Ncapd3 (Condensin-2 complex subunit D3) in Mus musculus

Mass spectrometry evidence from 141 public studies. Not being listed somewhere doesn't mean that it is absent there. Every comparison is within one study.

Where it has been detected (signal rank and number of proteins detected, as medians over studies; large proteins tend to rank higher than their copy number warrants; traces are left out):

- B cells	rank 1100 of 7500 (1 study)
- MH22a cells	rank 1000 of 6300 (1 study)
- Th2 cells	rank 1400 of 7200 (2 studies, 580 to 2200)
- embryo head	rank 1400 of 7400 (1 study)
- bone marrow	rank 1500 of 7600 (2 studies, 460 to 2500)
- lung adenocarcinoma cells	rank 1400 of 5500 (1 study)
- ML-1 cells	rank 1800 of 7000 (1 study)
- NSC-34 cells	rank 1700 of 6300 (1 study)
- lymph node T cells	rank 1900 of 7000 (1 study)
- T cells	rank 1900 of 6800 (2 studies, 1400 to 2400)
- spermatocytes	rank 2000 of 7000 (1 study)
- blood progenitor cells	rank 2200 of 8300 (1 study)
- B16-F10 cells	rank 2100 of 7400 (1 study)
- Th17 cells	rank 1900 of 6000 (1 study)
- bone marrow pro/pre-B cells	rank 1600 of 4200 (1 study)
- T-cell blasts	rank 1700 of 4100 (1 study)
- cytotoxic T cells	rank 2200 of 6600 (5 studies, 1500 to 2400)
- fetal liver HSPCs	rank 1700 of 3800 (1 study)
- lung tumor	rank 1800 of 4400 (1 study)
- pluripotent stem cells	rank 2300 of 7000 (1 study)
- fibroblasts	rank 2000 of 4800 (1 study)
- somites	rank 2600 of 7500 (1 study)
- testis	rank 3000 of 9600 (2 studies, 1600 to 4400)
- N9 microglia	rank 2400 of 6300 (1 study)
- Hepa 1-6 cells	rank 2800 of 7800 (1 study)
- spermatogonia	rank 2400 of 5900 (2 studies, 2000 to 2800)
- AML cells	rank 2400 of 5600 (1 study)
- Ba/F3 cells	rank 2300 of 5300 (2 studies, 2100 to 2600)
- bone marrow inflammatory monocytes	rank 2600 of 6700 (1 study)
- anterior presomitic mesoderm	rank 2800 of 7500 (1 study)
- MutuDC cells	rank 2600 of 6400 (1 study)
- γδT17 cells	rank 2600 of 6100 (1 study)
- BMA3.1A7 cells	rank 2500 of 5500 (1 study)
- CD8+ T cells	rank 2800 of 6900 (8 studies, middle half 1900 to 3100)
- CD4+ T cells	rank 2900 of 7100 (5 studies, 1600 to 4400)
- MIN6 cells	rank 3300 of 8300 (1 study)
- embryonic stem cells	rank 2700 of 5500 (16 studies, middle half 2300 to 3200)
- activated splenocytes	rank 2600 of 5000 (1 study)
- lineage-negative bone marrow cells	rank 2400 of 4000 (1 study)
- thymus	rank 3300 of 7900 (2 studies, 2600 to 4100)
- posterior presomitic mesoderm	rank 3300 of 7400 (1 study)
- embryonic fibroblasts	rank 3100 of 6500 (14 studies, middle half 2300 to 3700)
- CLU177 cells	rank 2500 of 4100 (1 study)
- retinal progenitor cells	rank 2700 of 4700 (1 study)
- Hoxb8 progenitor cells	rank 2700 of 4800 (1 study)
- activated CD4+ T cells	rank 2800 of 4800 (1 study)
- MEF cells	rank 2900 of 5100 (1 study)
- bone marrow-derived macrophages	rank 3200 of 6300 (3 studies, 1800 to 3500)
- Neuro-2a cells	rank 3500 of 7200 (2 studies, 3400 to 3500)
- spleen	rank 3600 of 7800 (6 studies, 840 to 6000)
- mast cells	rank 3300 of 6600 (1 study)
- bone marrow monocytes	rank 2600 of 4100 (1 study)
- preCFU-E bone marrow progenitors	rank 2800 of 4400 (1 study)
- J774A.1 cells	rank 3200 of 5900 (1 study)
- mIMCD-3 cells	rank 2900 of 4700 (1 study)
- RAW264.7 cells	rank 3100 of 5300 (3 studies, 2200 to 3500)
- calvaria	rank 2900 of 4600 (1 study)
- embryo	rank 3300 of 5700 (1 study)
- Hoxb8-derived neutrophils	rank 2700 of 3900 (1 study)
- bone marrow neutrophils	rank 2800 of 4200 (1 study)
- cortical neurons	rank 3000 of 4900 (1 study)
- forearm bone	rank 3500 of 6400 (1 study)
- round spermatids	rank 3700 of 7000 (1 study)
- NIH-3T3 cells	rank 3700 of 6800 (2 studies, 3600 to 3800)
- hematopoietic progenitor cells	rank 3700 of 6600 (1 study)
- head	rank 3400 of 5800 (1 study)
- LLC cells	rank 3400 of 5500 (1 study)
- colon epithelial cells	rank 3600 of 6200 (2 studies, 2300 to 4900)
- immortalized bone marrow-derived macrophages	rank 3600 of 5700 (2 studies, 3500 to 3700)
- C2C12 cells	rank 4200 of 7200 (1 study)
- neocortex	rank 3600 of 5100 (1 study)
- femur	rank 4000 of 6200 (1 study)
- gastruloids	rank 3800 of 5500 (1 study)
- spinal cord macrophages	rank 4700 of 8400 (1 study)
- cortical astrocytes	rank 4200 of 6500 (1 study)
- IMG microglial cells	rank 4600 of 7700 (2 studies, 4500 to 4800)
- E0771 cells	rank 4100 of 6000 (1 study)
- spinal cord stem cell cultures	rank 4700 of 7700 (1 study)
- BV-2 cells	rank 4600 of 7100 (2 studies, 3600 to 5600)
- activated B cells	rank 4800 of 7800 (2 studies, 4200 to 5400)
- muscle stem cells	rank 4700 of 6900 (1 study)
- colon	rank 5600 of 9400 (2 studies, 5200 to 5900)

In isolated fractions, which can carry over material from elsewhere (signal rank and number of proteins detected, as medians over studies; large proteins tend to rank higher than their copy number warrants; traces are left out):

- J774 macrophages, light membranes	rank 410 of 3100 (1 study)
- embryonic stem cells, mitotic chromosomes	rank 590 of 3100 (1 study)
- embryonic stem cells, chromatin	rank 830 of 5400 (2 studies, 550 to 1100)
- embryonic stem cells, nuclear extract	rank 830 of 3800 (1 study)
- pluripotent stem cells, chromatin	rank 1200 of 5600 (1 study)
- C2C12 cells, nucleus	rank 1300 of 5800 (1 study)
- early differentiated embryonic stem cells, chromatin	rank 1200 of 4200 (1 study)

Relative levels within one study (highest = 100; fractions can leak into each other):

- bone marrow 100, spleen 97, stomach 38, large intestine 30

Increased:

- activated vs naive, in primary B cells from mouse lymph nodes: quantified only in Activated control (n=3)
- LPS and IL-4 (24 h) vs naive, in CD19+ B cells sorted from lymph nodes of adult C57BL/6 mice: 6.7× (n=3)
- anti-CD40 (40 h) vs naive, in B cells purified from lymph nodes of adult C57BL/6 mice: 7.6× (n=3)
- anti-CD40 + IL-4 (40 h) vs naive, in B cells purified from lymph nodes of adult C57BL/6 mice: 33× (n=3)
- anti-IgM (40 h) vs naive, in B cells purified from lymph nodes of adult C57BL/6 mice: 42× (n=3)
- anti-IgM + anti-CD40 (40 h) vs naive, in B cells purified from lymph nodes of adult C57BL/6 mice: 49× (n=3); this study has 2 more such comparisons
- 4 weeks vs 1 week of age, in brain of C57BL/6J mice: 4.2× (n=9)
- CD3/CD28 stimulation for 48 h vs not stimulated, Foxk1 knockout, in CD8+ T cells from wild-type mice: 5× (n=4)
- CRM12 C. rodentium-attached cells (6 dpi) vs uninfected, in EpCAM+ colonic epithelial cells sorted from distal colon of C57BL/6 mice: 1.3× (n=3)

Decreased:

- Eif4a1 knockout vs wild type, in splenic B cells from Cd23-cre mice activated for 24 h on CD40L-expressing feeder cells with IL-4: 2.5× (n=3)
- rapamycin vs no rapamycin, both with anti-IgM + anti-CD40 + IL-4, in primary B cells from mouse lymph nodes, activated in culture: 6.1× (n=3)
- Compound 27 Elovl1 inhibitor (5 days) vs vehicle, in cytoplasmic fraction of bone marrow cells from INR leukemic mice co-cultured with bone marrow endothelial cells: 1.7× (n=3)
- Compound 27 Elovl1 inhibitor (7 days) vs vehicle, in membrane fraction of bone marrow cells from INR leukemic mice co-cultured with bone marrow endothelial cells: 1.5× (n=3)
- CD3/CD28 activation for 48 h vs non-stimulated, empty vector, in primary CD4+ T cells from mice transduced with an empty vector: 1.6× (n=4)
- C. rodentium-attached vs non-attached cells, wild-type infection at 6 dpi, in EpCAM+ colonic epithelial cells sorted from distal colon of C57BL/6 mice: 1.8× (n=3)
- Ctu1 knockout vs control, both with 50 nM rapamycin, in mouse EPP2 pancreatic cancer cells with doxycycline-induced Cas9: 1.5× (n=5)
- Elp3 knockout vs control, both with 50 nM rapamycin, in mouse EPP2 pancreatic cancer cells with doxycycline-induced Cas9: 1.6× (n=5)
- differentiated enterocyte-like state (Wnt inhibition with IWP-2) vs crypt-like state (Wnt stimulation with CHIR99021), in mini-gut organoids grown from mouse Lgr5+ intestinal stem cells in Matrigel: 1.6× (n=3)
- Mycobacterium tuberculosis infection (MOI 5, 24 h) vs uninfected, in J774.2 mouse macrophage cells: 2× (n=3)
- LPS (100 ng/ml, 24 h) vs untrained, in macrophages differentiated in culture from mouse Hoxb8 progenitors with M-CSF: 2× (n=4)
- poly(I:C) (10 µg/ml, 24 h) vs untrained, in macrophages differentiated in culture from mouse Hoxb8 progenitors with M-CSF: 2.5× (n=4)
- IL-4 vs untreated, in cultured primary mouse mast cells: 1.7× (n=4)
- IgE and IL-4 vs untreated, in cultured primary mouse mast cells: 2.7× (n=4)
- IgE and IL-33 vs untreated, in cultured primary mouse mast cells: 2.5× (n=4)
- IL-4 and IL-33 vs untreated, in cultured primary mouse mast cells: 2.6× (n=4)
- IgE, IL-4 and IL-33 vs untreated, in cultured primary mouse mast cells: 4.2× (n=4)
- E15.5 vs E14, in neocortex lysate of CD-1 mice: 1.8× (n=3)
- LPS vs untreated, in ROSA control knockout cells, in RAW264.7-Dox-Cas9 mouse macrophage cells with Cas9 induced by doxycycline: 1.6× (n=3)
- 4 weeks vs 1 week of age, in spleen of C57BL/6J mice: 2.1× (n=10)
- 8 weeks vs 4 weeks of age, in spleen of C57BL/6J mice: 1.8× (n=10)
- fluvastatin pre-treatment vs none, both LPS + IL-4 in cholesterol-free medium, in splenic B cells from adult C57BL/6J mice: 2.1× (n=4)

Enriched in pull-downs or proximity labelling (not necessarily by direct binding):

- flow-sorted mitotic chromosomes vs mitotic lysate pellet, in mitotic lysate pellet of metaphase-arrested mouse E14Tg2a embryonic stem cells: 4.7× (n=3)
- anti-NCAPH2 antibody pull-down vs rabbit IgG control, in anti-NCAPH2 antibody (Bethyl A302-276A) pull-downs from mouse E14 embryonic stem cells: 8700× (n=4)
- Ncaph2-FLAG pull-down vs untagged control, in anti-FLAG pull-downs from mouse E14 embryonic stem cells: 610× (n=4)

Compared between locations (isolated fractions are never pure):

- TIS vs parental cell lysate, in Mus musculus T-cell blasts: 2.6× lower (n=3)
- exosomes vs parental cell lysate, in Mus musculus T-cell blasts: 1.7× lower (n=3)

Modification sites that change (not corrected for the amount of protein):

- S1393 phosphorylation (Q6ZQK0): ruxolitinib and EPO vs EPO alone, wild-type JAK2, in mouse Ba/F3 pro-B cells expressing JAK2: 3.1× higher (n=4)
- S1460 and/or S1466 phosphorylation (Q6ZQK0): Ybx1 shRNA knockdown vs non-targeting shRNA, in mouse Ba/F3 pro-B cells expressing JAK2 V617F: 3.6× higher (n=4)
- S1460 and/or S1466 phosphorylation (Q6ZQK0): 6 h of epiblast-like cell induction vs untreated, in mouse embryonic stem cells (E14TG2a) differentiated towards epiblast-like cells: 3× higher (n=4)
- S1460 and/or S1466 phosphorylation (Q6ZQK0): 72 h of epiblast-like cell induction vs untreated, in mouse embryonic stem cells (E14TG2a) differentiated towards epiblast-like cells: 1.8× higher (n=4)